Proteome of Pseudomonas putida KT2440 strain HGL0640 on glucose minimal medium without isoprenol (1 to 488 of 1953)

Strain HGL0640 is one of several Pseudomonas putida KT2440 strains compared in a study that evolved tolerance to isoprenol, a jet-fuel precursor, in the laboratory. The isoprenol used during evolution contained trace formaldehyde. These are whole cells grown in M9 glucose medium without isoprenol.

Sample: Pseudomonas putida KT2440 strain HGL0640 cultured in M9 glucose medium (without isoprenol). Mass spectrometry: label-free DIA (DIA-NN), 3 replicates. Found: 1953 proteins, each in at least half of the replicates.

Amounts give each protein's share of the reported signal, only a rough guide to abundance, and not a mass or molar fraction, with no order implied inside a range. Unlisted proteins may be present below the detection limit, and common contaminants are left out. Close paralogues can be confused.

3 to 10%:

| gene name | protein |
| --- | --- |
| tufB | Elongation factor Tu-B |

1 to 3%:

| gene | protein name |
| --- | --- |
| atpA | ATP synthase subunit alpha |
| atpD | ATP synthase subunit beta |
| groEL | Chaperonin GroEL |
| pedE | Quinoprotein alcohol dehydrogenase PedE |

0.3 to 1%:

| gene | name |
| --- | --- |
| aceA | Isocitrate lyase |
| aceE | Pyruvate dehydrogenase E1 component |
| acnB | Aconitate hydratase B |
| acsA1 | Acetyl-coenzyme A synthetase 1 |
| aldB-II | Aldehyde dehydrogenase |
| arcA | Arginine deiminase |
| arcB | Ornithine carbamoyltransferase, catabolic |
| carB | Carbamoyl phosphate synthase large chain |
| clpB | Chaperone protein ClpB |
| dnaK | Chaperone protein DnaK |
| efp | Elongation factor P |
| fliC | Flagellin |
| frmA | S-(hydroxymethyl)glutathione dehydrogenase |
| fusA | Elongation factor G 1 |
| gap-1 |  |
| gap-2 |  |
| glnA | Glutamine synthetase |
| gltA | Citrate synthase |
| gtsA | Mannose/glucose ABC transporter, glucose-binding periplasmic protein |
| htpG | Chaperone protein HtpG |
| hupB | DNA-binding protein HU-beta |
| idh | Isocitrate dehydrogenase [NADP] |
| ilvC | Ketol-acid reductoisomerase (NADP(+)) |
| lpdG | Dihydrolipoyl dehydrogenase |
| maeB | NADP-dependent malic enzyme |
| ndk | Nucleoside diphosphate kinase |
| nrdA | Ribonucleoside-diphosphate reductase |
| oadA |  |
| oprB-I | Carbohydrate-selective porin |
| oprD | Basic-amino-acid specific porin OprD |
| oprF | Outer membrane porin F |
| pnp | Polyribonucleotide nucleotidyltransferase |
| purL | Phosphoribosylformylglycinamidine synthase |
| rplA | Large ribosomal subunit protein uL1 |
| rplB | Large ribosomal subunit protein uL2 |
| rplC | Large ribosomal subunit protein uL3 |
| rplD | Large ribosomal subunit protein uL4 |
| rplE | Large ribosomal subunit protein uL5 |
| rplF | Large ribosomal subunit protein uL6 |
| rplJ | Large ribosomal subunit protein uL10 |
| rplO | Large ribosomal subunit protein uL15 |
| rplP | Large ribosomal subunit protein uL16 |
| rpoA | DNA-directed RNA polymerase subunit alpha |
| rpoB | DNA-directed RNA polymerase subunit beta |
| rpoC | DNA-directed RNA polymerase subunit beta' |
| rpsA | 30S ribosomal protein S1 |
| rpsB | Small ribosomal subunit protein uS2 |
| rpsC | Small ribosomal subunit protein uS3 |
| rpsD | Small ribosomal subunit protein uS4 |
| rpsG | Small ribosomal subunit protein uS7 |
| rpsH | Small ribosomal subunit protein uS8 |
| rpsJ | Small ribosomal subunit protein uS10 |
| sdhA | Succinate dehydrogenase flavoprotein subunit |
| sucA | 2-oxoglutarate dehydrogenase E1 component |
| sucB | Dihydrolipoyllysine-residue succinyltransferase component of 2-oxoglutarate dehydrogenase complex |
| sucC | Succinate--CoA ligase [ADP-forming] subunit beta |
| sucD | Succinate--CoA ligase [ADP-forming] subunit alpha |
| tig | Trigger factor |
| tsaA | Thioredoxin peroxidase |
| tsf | Elongation factor Ts |

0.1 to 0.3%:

| symbol | protein name |
| --- | --- |
| aapJ |  |
| accC | Biotin carboxylase |
| accD | Acetyl-coenzyme A carboxylase carboxyl transferase subunit beta |
| aceF | Acetyltransferase component of pyruvate dehydrogenase complex |
| acpP | Acyl carrier protein |
| adk | Adenylate kinase |
| alaS | Alanine--tRNA ligase |
| aldB-I | Aldehyde dehydrogenase |
| amaC | Aminotransferase |
| ansB | Glutaminase-asparaginase |
| argC1 | N-acetyl-gamma-glutamyl-phosphate reductase 1 |
| argG | Argininosuccinate synthase |
| argH | Argininosuccinate lyase |
| argS | Arginine--tRNA ligase |
| argT | Lysine / arginine / ornithine ABC transporter-periplasmic binding protein |
| asd | Aspartate-semialdehyde dehydrogenase |
| aspS | Aspartate--tRNA(Asp/Asn) ligase |
| atpF | ATP synthase subunit b |
| atpG | ATP synthase gamma chain |
| braC |  |
| capB | Cold shock protein CapB |
| carA | Carbamoyl phosphate synthase small chain |
| ccoO-I | Cytochrome c oxidase subunit, cbb3-type |
| ccoP-I | Cbb3-type cytochrome c oxidase subunit |
| clpA | ATP-dependent serine protease |
| clpX | ATP-dependent Clp protease ATP-binding subunit ClpX |
| cspA-II | Nucleic acid cold-shock chaperone |
| cynT | Carbonic anhydrase |
| cysI | Sulphite reductase hemoprotein, beta subunit |
| cysK | Cysteine synthase |
| cysNC | Sulfate adenylyltransferase subunit 1 |
| cysP |  |
| deaD | ATP-dependent RNA helicase DeaD |
| dppA-III | Dipeptide ABC transporter-periplasmic binding protein |
| dps | DNA-binding stress protein |
| eda | 2-dehydro-3-deoxy-phosphogluconate aldolase |
| edd | Phosphogluconate dehydratase |
| eno | Enolase |
| etfA | Electron transfer flavoprotein subunit alpha |
| etfB | Electron transfer flavoprotein subunit beta |
| ettA | Energy-dependent translational throttle protein EttA |
| fabG | 3-oxoacyl-[acyl-carrier-protein] reductase |
| fabV | Enoyl-[acyl-carrier-protein] reductase [NADH] |
| fbpA | Iron(III) iron ABC transporter, periplasmic iron-binding protein |
| fda |  |
| fpr |  |
| frmC | S-formylglutathione hydrolase |
| frr | Ribosome-recycling factor |
| ftsZ | Cell division protein FtsZ |
| gdhB | NAD-specific glutamate dehydrogenase |
| glcB | Malate synthase G |
| gltB | Glutamate synthase [NADPH] large chain |
| gltI | Glutamate / aspartate ABC transporter-periplasmic binding protein |
| glyA2 | Serine hydroxymethyltransferase 2 |
| glyS | Glycine--tRNA ligase beta subunit |
| gmd | GDP-mannose 4,6-dehydratase |
| gnuK | Gluconokinase |
| gpmI | 2,3-bisphosphoglycerate-independent phosphoglycerate mutase |
| groES | Co-chaperonin GroES |
| gtsD | Mannose/glucose ABC transporter-ATP binding subunit |
| guaA | GMP synthase [glutamine-hydrolyzing] |
| guaB | Inosine-5'-monophosphate dehydrogenase |
| gyrA | DNA gyrase subunit A |
| gyrB | DNA gyrase subunit B |
| hemN | Coproporphyrinogen-III oxidase |
| hpf | Ribosome hibernation promoting factor |
| hslU | ATP-dependent protease ATPase subunit HslU |
| icd | Isocitrate dehydrogenase [NADP] |
| ileS | Isoleucine--tRNA ligase |
| ilvB |  |
| ilvD | Dihydroxy-acid dehydratase |
| ilvE | Branched-chain-amino-acid aminotransferase |
| infB | Translation initiation factor IF-2 |
| leuA | 2-isopropylmalate synthase |
| leuB | 3-isopropylmalate dehydrogenase |
| leuC | 3-isopropylmalate dehydratase large subunit |
| leuS | Leucine--tRNA ligase |
| lon-II | Lon protease |
| lptB | Lipopolysaccharide export system ATP-binding protein LptB |
| lysS | Lysine--tRNA ligase |
| mqo1 | Probable malate:quinone oxidoreductase 1 |
| nrdB | Ribonucleoside-diphosphate reductase subunit beta |
| nuoC | NADH-quinone oxidoreductase subunit C/D |
| nuoF | NADH-quinone oxidoreductase subunit F |
| nuoG | NADH-quinone oxidoreductase subunit G |
| nusA | Transcription termination/antitermination protein NusA |
| oprE | Outer-membrane porin E |
| pal | Peptidoglycan-associated lipoprotein |
| pedH | Quinoprotein alcohol dehydrogenase PedH |
| pepA | Probable cytosol aminopeptidase |
| pepN | Aminopeptidase N |
| pgk | Phosphoglycerate kinase |
| pgl | 6-phosphogluconolactonase |
| pheT | Phenylalanine--tRNA ligase beta subunit |
| ppa | Inorganic pyrophosphatase |
| ppiB | Peptidyl-prolyl cis-trans isomerase |
| ppsA | Phosphoenolpyruvate synthase |
| PP_0897 | Fumarate hydratase class I |
| PP_0913 | Imelysin-like domain-containing protein |
| PP_1366 | Transcriptional regulator MvaT, P16 subunit |
| PP_2928 | Saccharopine dehydrogenase |
| PP_3443 | Glyceraldehyde-3-phosphate dehydrogenase |
| PP_4473 | Aspartate kinase |
| PP_4867 | Branched-chain amino acid ABC transporter, periplasmic amino acid-binding protein (BraC-like) |
| PP_4870 | Azurin |
| pqqC | Pyrroloquinoline-quinone synthase |
| prlC | oligopeptidase A |
| proS | Proline--tRNA ligase |
| prs | Ribose-phosphate pyrophosphokinase |
| ptxD | Phosphonate dehydrogenase |
| purA | Adenylosuccinate synthetase |
| purB | Adenylosuccinate lyase |
| purF | Amidophosphoribosyltransferase |
| purH | Bifunctional purine biosynthesis protein PurH |
| purM | Phosphoribosylformylglycinamidine cyclo-ligase |
| purT | Formate-dependent phosphoribosylglycinamide formyltransferase |
| pycA | Biotin carboxylase |
| pykA | Pyruvate kinase |
| pyrB | Aspartate carbamoyltransferase catalytic subunit |
| pyrG | CTP synthase |
| rho | Transcription termination factor Rho |
| ribH | 6,7-dimethyl-8-ribityllumazine synthase |
| ridA | Aminoacrylate/iminopropionate hydrolase/deaminase |
| rne | Ribonuclease E |
| rplI | Large ribosomal subunit protein bL9 |
| rplK | Large ribosomal subunit protein uL11 |
| rplL | Large ribosomal subunit protein bL12 |
| rplM | Large ribosomal subunit protein uL13 |
| rplN | Large ribosomal subunit protein uL14 |
| rplQ | Large ribosomal subunit protein bL17 |
| rplR | Large ribosomal subunit protein uL18 |
| rplS | Large ribosomal subunit protein bL19 |
| rplT | Large ribosomal subunit protein bL20 |
| rplU | Large ribosomal subunit protein bL21 |
| rplV | Large ribosomal subunit protein uL22 |
| rplW | Large ribosomal subunit protein uL23 |
| rplX | Large ribosomal subunit protein uL24 |
| rplY | Large ribosomal subunit protein bL25 |
| rpmB | Large ribosomal subunit protein bL28 |
| rpmC | Large ribosomal subunit protein uL29 |
| rpoD | RNA polymerase sigma factor RpoD |
| rpsE | Small ribosomal subunit protein uS5 |
| rpsF | Small ribosomal subunit protein bS6 |
| rpsI | Small ribosomal subunit protein uS9 |
| rpsK | Small ribosomal subunit protein uS11 |
| rpsL | Small ribosomal subunit protein uS12 |
| rpsM | Small ribosomal subunit protein uS13 |
| rpsN | Small ribosomal subunit protein uS14 |
| rpsQ | Small ribosomal subunit protein uS17 |
| rpsR | Small ribosomal subunit protein bS18 |
| rpsS | Small ribosomal subunit protein uS19 |
| rpsT | Small ribosomal subunit protein bS20 |
| rpsU | Small ribosomal subunit protein bS21 |
| sdhB | Succinate dehydrogenase iron-sulfur subunit |
| secA | Protein translocase subunit SecA |
| serA | D-3-phosphoglycerate dehydrogenase |
| sodB | Superoxide dismutase [Fe] |
| spuD | Spermidine/putrescine ABC transporter-periplasmic subunit |
| thrC | Threonine synthase |
| thrS | Threonine--tRNA ligase |
| tktA | Transketolase |
| tolB | Tol-Pal system protein TolB |
| trpB | Tryptophan synthase beta chain |
| trx-2 |  |
| tufA | Elongation factor Tu-A |
| typA | Large ribosomal subunit assembly factor BipA |
| tyrB | Aminotransferase |
| valS | Valine--tRNA ligase |
| yeaG | Protein kinase |
| zwfA | Glucose-6-phosphate 1-dehydrogenase |

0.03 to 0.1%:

| gene | protein name |
| --- | --- |
| accA | Acetyl-coenzyme A carboxylase carboxyl transferase subunit alpha |
| accB | Biotin carboxyl carrier protein of acetyl-CoA carboxylase |
| acdA |  |
| acnA-II | aconitate hydratase |
| ahpC | Alkyl hydroperoxide reductase C |
| alaC | Aminotransferase |
| algC | Phosphomannomutase/phosphoglucomutase |
| algP | Transcriptional regulatory protein AlgP |
| amn | AMP nucleosidase |
| arcC | Carbamate kinase |
| argB | Acetylglutamate kinase |
| argD | Acetylornithine aminotransferase |
| argJ | Arginine biosynthesis bifunctional protein ArgJ |
| aroA | 3-phosphoshikimate 1-carboxyvinyltransferase |
| aroB | 3-dehydroquinate synthase |
| aroF-I | Phospho-2-dehydro-3-deoxyheptonate aldolase |
| artJ | L-arginine ABC transporter-periplasmic binding subunit |
| atpC | ATP synthase epsilon chain |
| atpH | ATP synthase subunit delta |
| bamA | Outer membrane protein assembly factor BamA |
| bamB | Outer membrane protein assembly factor BamB |
| bktB | Beta-ketothiolase BktB |
| cheA | Chemotaxis protein CheA |
| cheW |  |
| chrR | Quinone reductase |
| clpP | ATP-dependent Clp protease proteolytic subunit |
| coaD | Phosphopantetheine adenylyltransferase |
| cobW | Protein CobW |
| cyoA | Ubiquinol oxidase subunit 2 |
| cyoB | Cytochrome bo(3) ubiquinol oxidase subunit 1 |
| cysD | Sulfate adenylyltransferase subunit 2 |
| cysH | Adenosine 5'-phosphosulfate reductase |
| cysS | Cysteine--tRNA ligase |
| dacA | serine-type D-Ala-D-Ala carboxypeptidase |
| dapA | 4-hydroxy-tetrahydrodipicolinate synthase |
| dapB | 4-hydroxy-tetrahydrodipicolinate reductase |
| dapD | 2,3,4,5-tetrahydropyridine-2,6-dicarboxylate N-succinyltransferase |
| davD | Glutarate-semialdehyde dehydrogenase |
| davT | 5-aminovalerate aminotransferase DavT |
| dcd | dCTP deaminase |
| der | GTPase Der |
| dksA | RNA polymerase-binding transcription factor DksA |
| dnaN | Beta sliding clamp |
| fabB | 3-oxoacyl-[acyl-carrier-protein] synthase 1 |
| fabD | Malonyl CoA-acyl carrier protein transacylase |
| fadD |  |
| fbp | Fructose-1,6-bisphosphatase class 1 |
| ffh | Signal recognition particle protein |
| fklB-I | Peptidyl-prolyl cis-trans isomerase |
| fklB-II | Peptidyl-prolyl cis-trans isomerase |
| fliY | Periplasmic cystine-binding protein |
| folD2 | Bifunctional protein FolD 2 |
| ftsA | Cell division protein FtsA |
| ftsH | ATP-dependent zinc metalloprotease FtsH |
| fumC-I | Fumarate hydratase class II |
| fur | Ferric uptake regulation protein |
| galU | UTP--glucose-1-phosphate uridylyltransferase |
| gatA | Glutamyl-tRNA(Gln) amidotransferase subunit A |
| gatB | Aspartyl/glutamyl-tRNA(Asn/Gln) amidotransferase subunit B |
| gcvP1 | Glycine dehydrogenase (decarboxylating) 1 |
| gcvT-I | aminomethyltransferase |
| gdhA | Glutamate dehydrogenase |
| glk | Glucokinase |
| glmM | Phosphoglucosamine mutase |
| glnS | Glutamine--tRNA ligase |
| gltD | Glutamate synthase (NADPH) beta subunit |
| gltX | Glutamate--tRNA ligase |
| glyQ | Glycine--tRNA ligase alpha subunit |
| gntP |  |
| greA | Transcription elongation factor GreA |
| grpE | Protein GrpE |
| gshB | Glutathione synthetase |
| gtsB | Mannose/glucose ABC transporter, permease protein |
| hemB | Delta-aminolevulinic acid dehydratase |
| hemL | Glutamate-1-semialdehyde 2,1-aminomutase |
| hemY |  |
| hflC | Protein HflC |
| hflK | Protein HflK |
| hfq | RNA-binding protein Hfq |
| hisA | 1-(5-phosphoribosyl)-5-[(5-phosphoribosylamino)methylideneamino] imidazole-4-carboxamide isomerase |
| hisC | Histidinol-phosphate aminotransferase |
| hisD | Histidinol dehydrogenase |
| hisG | ATP phosphoribosyltransferase |
| hisS | Histidine--tRNA ligase |
| hisZ | ATP phosphoribosyltransferase regulatory subunit |
| hom | Homoserine dehydrogenase |
| hslO | 33 kDa chaperonin |
| hupN | DNA-binding protein HU, form N |
| hyuC | N-carbamoyl-beta-alanine amidohydrolase/allantoine amidohydrolase 2 |
| ilvN |  |
| infC | Translation initiation factor IF-3 |
| iscS | Cysteine desulfurase IscS |
| ispB | Octaprenyl diphosphate synthase |
| ispG | 4-hydroxy-3-methylbut-2-en-1-yl diphosphate synthase (flavodoxin) |
| katG | Catalase-peroxidase |
| kauB | 4-guanidinobutyraldehyde dehydrogenase |
| kguE | Epimerase |
| kguK | 2-ketogluconokinase |
| lepA | Elongation factor 4 |
| leuD | 3-isopropylmalate dehydratase small subunit |
| lldD | L-lactate dehydrogenase |
| lon-1 |  |
| lptE | LPS-assembly lipoprotein LptE |
| lpxC | UDP-3-O-acyl-N-acetylglucosamine deacetylase |
| metF | Methylenetetrahydrofolate reductase |
| metG | Methionine--tRNA ligase |
| metH | Methionine synthase |
| metK | S-adenosylmethionine synthase |
| metQ | Methionine ABC transporter, periplasmic binding protein |
| metZ | O-succinylhomoserine sulfhydrylase |
| minD | Septum site-determining protein MinD |
| mreB | Cell shape-determining protein MreB |
| mupP | N-acetylmuramic acid 6-phosphate phosphatase |
| murA | UDP-N-acetylglucosamine 1-carboxyvinyltransferase |
| nadC | Probable nicotinate-nucleotide pyrophosphorylase [carboxylating] |
| nadE | NH(3)-dependent NAD(+) synthetase |
| ndh | NADH dehydrogenase |
| nspC | Carboxynorspermidine/carboxyspermidine decarboxylase |
| nuoB | NADH-quinone oxidoreductase subunit B |
| nusG | Transcription termination/antitermination protein NusG |
| ompH |  |
| opgG | Glucans biosynthesis protein G |
| oprH | Outer membrane protein H1 |
| oprI | Major outer membrane lipoprotein |
| oprQ | Outer-membrane porin D |
| parC | DNA topoisomerase 4 subunit A |
| petA | Ubiquinol-cytochrome c reductase iron-sulfur subunit |
| petC | Ubiquinol--cytochrome c reductase, cytochrome c1 |
| pgi2 | Glucose-6-phosphate isomerase 2 |
| pgm | Phosphoglucomutase |
| pheS | Phenylalanine--tRNA ligase alpha subunit |
| plpB | NLPA lipoprotein |
| pmbA | Regulatory protease |
| potG |  |
| ppiC-II | Peptidyl-prolyl cis-trans isomerase C (Rotamase C) |
| ppk | Polyphosphate kinase |
| ppnP | Pyrimidine/purine nucleoside phosphorylase |
| ppx | Exopolyphosphatase |
| PP_0018 | TIGR04255 family protein |
| PP_0129 | diguanylate cyclase |
| PP_0235 | Peroxidase |
| PP_0287 | AsmA domain-containing protein |
| PP_0591 | Adenine deaminase |
| PP_0596 | Omega-amino acid--pyruvate aminotransferase |
| PP_0680 | endopeptidase La |
| PP_0693 | Chromosome partitioning protein ParA |
| PP_0753 | Lipoprotein |
| PP_0763 | Medium-chain-fatty-acid CoA ligase |
| PP_0766 | DUF1329 domain-containing protein |
| PP_0861 | Outer membrane ferric siderophore receptor |
| PP_0909 | Imelysin-like domain-containing protein |
| PP_0985 |  |
| PP_0998 | DUF5064 domain-containing protein |
| PP_1157 | Acetolactate synthase |
| PP_1238 | Lipoprotein |
| PP_1325 | Lipoprotein |
| PP_1347 | Glutathione S-transferase family protein |
| PP_1430 | Probable periplasmic serine endoprotease DegP-like |
| PP_1478 | Xenobiotic reductase |
| PP_1776 | Alginate biosynthesis protein AlgA |
| PP_1780 | Mannosyltransferase |
| PP_1787 | Tetratricopeptide repeat protein |
| PP_2084 | Putative 4-hydroxy-4-methyl-2-oxoglutarate aldolase |
| PP_2304 | Periplasmic chaperone PpiD |
| PP_2310 | Methyl-accepting chemotaxis transducer |
| PP_2320 | L,D-TPase catalytic domain-containing protein |
| PP_2380 | Transporter |
| PP_2648 | Universal stress protein family |
| PP_2662 | Porin domain-containing protein |
| PP_2673 | Pentapeptide repeat family protein |
| PP_3593 | Amino acid ABC transporter, periplasmic binding protein |
| PP_3612 | TonB-dependent receptor |
| PP_3662 | AMP nucleosidase |
| PP_4178 | Dienelactone hydrolase family protein |
| PP_4203 | Electron transfer flavoprotein-ubiquinone oxidoreductase |
| PP_4259 | Iron-sulfur cluster-binding protein |
| PP_4260 | FixH family protein |
| PP_4448 | Helicase HerA central domain-containing protein |
| PP_4506 | Putative NAD(P)H nitroreductase |
| PP_4545 | Beta-ketodecanoyl-(Acyl-carrier-protein) synthase |
| PP_4588 | Oxidoreductase (Nitroreductase family) |
| PP_4684 | Aminoglycoside phosphotransferase domain-containing protein |
| PP_4881 | Iron ABC transporter, periplasmic iron-binding protein |
| PP_4944 | Carbamoyltransferase |
| PP_4981 | UPF0312 protein PP_4981 |
| PP_5007 | Polyhydroxyalkanoate granule-associated protein GA2 |
| PP_5024 | Amino acid ABC transporter, periplasmic amino acid-binding protein |
| PP_5077 | SPOR domain-containing protein |
| PP_5112 | Processin peptidase |
| PP_5267 | Cytochrome c5 |
| PP_5392 | Beta-propeller fold lactonase family protein |
| pqqB | Coenzyme PQQ synthesis protein B |
| prc | Tail-specific protease prc |
| proA | Gamma-glutamyl phosphate reductase |
| proB | Glutamate 5-kinase |
| proI | Pyrroline-5-carboxylate reductase |
| ptsP | phosphoenolpyruvate--protein phosphotransferase |
| purC | Phosphoribosylaminoimidazole-succinocarboxamide synthase |
| purD | Phosphoribosylamine--glycine ligase |
| purU-II | Formyltetrahydrofolate deformylase |
| putA | Bifunctional protein PutA |
| pydA | dihydrouracil dehydrogenase (NAD(+)) |
| pydX | dihydrouracil dehydrogenase (NAD(+)) |
| pyrC | Dihydroorotase |
| pyrH | Uridylate kinase |
| qor-I | NADPH:quinone reductase |
| rapA | RNA polymerase-associated protein RapA |
| rbsB | Ribose ABC transporter, periplasmic ribose-binding subunit |
| rdgC | Recombination-associated protein RdgC |
| recA | Protein RecA |
| regA | Photosynthetic apparatus regulatory protein RegA |
| rhlE | ATP-dependent RNA helicase RhlE |
| rmlB |  |
| rpe | Ribulose-phosphate 3-epimerase |
| rpmA | Large ribosomal subunit protein bL27 |
| rpmF | Large ribosomal subunit protein bL32 |
| rpmG | Large ribosomal subunit protein bL33 |
| rpsO | Small ribosomal subunit protein uS15 |
| rpsP | Small ribosomal subunit protein bS16 |
| secB | Protein-export protein SecB |
| secD | Protein translocase subunit SecD |
| secY | Protein translocase subunit SecY |
| serB | Phosphoserine phosphatase |
| serC | Phosphoserine aminotransferase |
| serS | Serine--tRNA ligase |
| speA | Biosynthetic arginine decarboxylase |
| speC | ornithine decarboxylase |
| srmB | ATP-dependent DEAD-box RNA helicase require for 50S ribosomal subunit biogenesis |
| sseA | 3-mercaptopyruvate sulfurtransferase |
| sthA | Soluble pyridine nucleotide transhydrogenase |
| surA | Chaperone SurA |
| tal | Transaldolase |
| thiC | Phosphomethylpyrimidine synthase |
| thiG | Thiazole synthase |
| tolC | Agglutination protein |
| tpx | Thiol peroxidase |
| trpA | Tryptophan synthase alpha chain |
| trpC | Indole-3-glycerol phosphate synthase |
| trpE | Anthranilate synthase component 1 |
| trpS | Tryptophan--tRNA ligase |
| trxB | Thioredoxin reductase |
| ttg2D | Toluene tolerance protein |
| tyrS | Tyrosine--tRNA ligase |
| ubiE | Ubiquinone/menaquinone biosynthesis C-methyltransferase UbiE |
| ubiG | Ubiquinone biosynthesis O-methyltransferase |
| upp | Uracil phosphoribosyltransferase |
| uup | ATP-binding protein Uup |
| vacB |  |
| ycgR | Flagellar brake protein YcgR |
| ychF | Ribosome-binding ATPase YchF |
| yhgF | Transcriptional accessory protein |
| yiaD | OmpA/MotB domain-containing protein |
| yidC | Membrane protein insertase YidC |

The formaldehyde-detoxifying dehydrogenase FrmA ranks among the top ten. So do PedE, AldB-II and the porin OprD, alongside translation, chaperone and TCA-cycle proteins.